## UGT2A3 (UDP-glucuronosyltransferase 2A3) in Homo sapiens

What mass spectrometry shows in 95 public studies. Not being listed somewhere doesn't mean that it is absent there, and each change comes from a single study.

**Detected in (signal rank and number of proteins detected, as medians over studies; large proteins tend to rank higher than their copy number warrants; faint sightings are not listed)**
jejunal enterocytes | rank 560 of 6200 (1 study)
jejunal mucosa | rank 650 of 6400 (1 study)
kidney | rank 480 of 3200 (7 studies, 320 to 1300)
kidney cortex | rank 710 of 4600 (2 studies, 640 to 790)
ileum | rank 690 of 3500 (1 study)
colon goblet cells | rank 1000 of 6800 (1 study)
liver microtissues | rank 500 of 1300 (1 study)
ileal surface epithelium | rank 470 of 1100 (1 study)
duodenum | rank 570 of 1500 (1 study)
HepaRG cells | rank 780 of 2200 (3 studies, 600 to 980)
VL-17A cells | rank 1400 of 6100 (1 study)
kidney tubulointerstitium | rank 1400 of 6800 (1 study)
liver spheroids | rank 1200 of 3700 (2 studies, 860 to 1600)
C3A cells | rank 1300 of 3400 (1 study)
pancreatic duct-like organoids | rank 1400 of 4200 (1 study)
hepatocytes | rank 1300 of 3500 (7 studies, 1100 to 1900)
primary hepatocytes | rank 1600 of 4900 (3 studies, 940 to 2400)
liver | rank 1600 of 4800 (16 studies, middle half 1200 to 2100)
terminal ileum | rank 930 of 1500 (1 study)
Caco-2 cells (Homo sapiens with Severe acute respiratory syndrome coronavirus 2) | rank 1700 of 4900 (2 studies, 1500 to 1900)
intestine | rank 1200 of 2400 (2 studies, 820 to 1600)
HepG2 cells | rank 2200 of 7200 (15 studies, middle half 2000 to 2700)
Caco-2 cells | rank 1900 of 4900 (2 studies, 1800 to 2100)
intestinal organoid monolayers (Homo sapiens with microbial community) | rank 2200 of 6300 (1 study)
colon mucosa | rank 1800 of 4200 (3 studies, 1500 to 2300)
pancreas | rank 2200 of 6200 (1 study)
hepatocyte spheroids | rank 1600 of 3200 (3 studies, 1300 to 1700)
colon | rank 2100 of 4400 (5 studies, 640 to 2900)
Huh1 cells | rank 2600 of 5900 (2 studies, 2200 to 2900)
UMRC-2 cells | rank 1700 of 2400 (1 study)
kidney tubules | rank 2600 of 5000 (1 study)
HepAD38 cells | rank 2600 of 4400 (1 study)
transplanted colon organoids | rank 2700 of 4700 (1 study)
pancreatic stellate cells | rank 2800 of 4200 (1 study)
bile duct | rank 3000 of 4600 (1 study)
pancreatic stroma | rank 3300 of 5300 (1 study)
metastatic pancreatic ductal adenocarcinoma tumor | rank 4000 of 7000 (1 study)
colorectal tumor | rank 4900 of 10000 (1 study)
exocrine pancreas parenchyma | rank 4000 of 5900 (1 study)
colon organoids | rank 4500 of 7500 (1 study)
liver metastasis | rank 4400 of 7000 (1 study)

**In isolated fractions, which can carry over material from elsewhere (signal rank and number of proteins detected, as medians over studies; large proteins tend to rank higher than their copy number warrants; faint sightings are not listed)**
kidney tubulointerstitium, cellular fraction | rank 250 of 2000 (1 study)
glomerulus, cellular fraction | rank 350 of 2300 (1 study)
liver, microsomes | rank 780 of 3800 (1 study)
Caco-2 cells, membranes | rank 660 of 2600 (1 study)

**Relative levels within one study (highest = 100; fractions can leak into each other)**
Caco-2 cells membranes 100
HuH-1 cells 100, HepG2 cells 50, Hep3B cells 7, PLC/PRF/5 cells 3, down to Huh7 cells 1

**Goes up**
human Ff-I01 iPSCs differentiated into hepatocyte-like cells in 2D culture; day 21 of differentiation vs day 0 iPSCs: 7.4x (n=3)
human jejunal enteroids derived from adult stem cells; apical-out suspension culture vs Matrigel culture, both in differentiation medium for 6 days: 27x (n=4)

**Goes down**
human C3A hepatocellular carcinoma cells; 3D culture vs 2D culture: 2.6x (n=3)
human Caco-2 cells; TNFa-mix vs untreated: 1.7x (n=6)
extracellular vesicles isolated from the interstitium of human colon tissue; colon tumour vs non-tumour mucosa: 4.7x (n=10)
formalin-fixed paraffin-embedded tissue from colorectal cancer patients; primary colorectal cancer tumour vs normal colon tissue: 5.3x (n=16)
colon tissue from colorectal cancer patients; colorectal cancer tumor vs adjacent normal tissue: 4.7x (n=45)
ileal biopsies from patients with Crohn's disease; ulcer edge vs paired non-involved tissue: 2.5x (n=8)
intestinal biopsies (ileum or colon) from newly diagnosed, treatment-naive patients and healthy controls; Crohn's disease vs healthy control: 4.2x (n=67)
adjacent non-tumour kidney tissue from patients with chromophobe renal cell carcinoma; chromophobe renal cell carcinoma tumour vs adjacent healthy kidney tissue: quantified only in healthy kidney (n=10)
formalin-fixed paraffin-embedded kidney transplant biopsies from patients; polyomavirus BK nephropathy vs stable graft function control: 2.6x (n=5, technical repeats)
liver tissue of patients with metastatic colorectal cancer vs colon tissue of patients with metastatic colorectal cancer; liver metastasis vs normal adjacent colon mucosa: 22x (n=4)
RIPA-soluble protein fraction of human liver tissue; severe alcohol-related hepatitis vs healthy liver: 3.5x (n=11)

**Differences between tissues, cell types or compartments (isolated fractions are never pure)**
Homo sapiens; hepatic stellate cells vs hepatocytes: quantified only in Hepatocytes (n=3)
Homo sapiens; HepG2 cells vs PH5CH hepatocytes: quantified only in HepG2 (n=3)
Homo sapiens; liver sinusoidal endothelial cells vs hepatocytes: quantified only in Hepatocytes (n=3)

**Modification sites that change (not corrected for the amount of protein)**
T429 phosphorylation (Q6UWM9): human RPE-1 retinal pigment epithelial cells; kinase-dead DYRK1A(K188R)-SFB vs wild-type DYRK1A-SFB overexpression: 1.6x lower (n=4)